**Caenorhabditis elegans cisd-3.1 – CDGSH Iron Sulfur Domain protein homolog**

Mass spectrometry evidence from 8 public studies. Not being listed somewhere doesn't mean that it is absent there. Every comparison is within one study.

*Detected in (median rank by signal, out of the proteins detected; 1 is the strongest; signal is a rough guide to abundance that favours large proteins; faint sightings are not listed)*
- gonad; rank 1500 of 2500 (1 study)
- whole body; rank 2200 of 5100 (3 studies, 1800 to 3300)
- whole organism; rank 2400 of 4500 (1 study)
- whole animal; rank 2800 of 5200 (2 studies, 1700 to 3900)

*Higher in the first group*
- whole adult C. elegans worms; day 5 vs day 1 of adulthood, wild type: 1.6× (n=4)

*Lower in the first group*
- insoluble protein aggregates from Caenorhabditis elegans; day 6 vs day 0, wild type: 2.4× (n=3)

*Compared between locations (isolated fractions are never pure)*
- Caenorhabditis elegans; gonad vs intestine, single-worm tissue: 3.5× higher (n=6)